Prefoldin subunit 6 (LOC107050614), Gallus gallus

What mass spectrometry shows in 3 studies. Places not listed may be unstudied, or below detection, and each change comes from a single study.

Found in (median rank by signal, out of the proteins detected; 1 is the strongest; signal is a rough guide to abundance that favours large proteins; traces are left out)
brain  rank 1100 of 6300 (1 study)
liver  rank 1600 of 5300 (1 study)
embryonic fibroblasts  rank 1400 of 2300 (1 study)